Cricetulus griseus I79_015748 (NFU1 iron-sulfur cluster scaffold homolog, mitochondrial)

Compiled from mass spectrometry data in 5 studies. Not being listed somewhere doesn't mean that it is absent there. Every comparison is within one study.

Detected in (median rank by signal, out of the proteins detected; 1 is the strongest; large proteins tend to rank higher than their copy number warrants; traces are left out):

- CHO-K1GS cells	no. 1100 of 4700 (1 study)
- CHO-K1 cells	no. 1300 of 3700 (4 studies, 580 to 1700)

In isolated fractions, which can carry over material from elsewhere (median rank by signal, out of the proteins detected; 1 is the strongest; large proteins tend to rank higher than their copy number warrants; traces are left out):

- CHO cells, subcellular fractions pooled	no. 1400 of 4600 (1 study)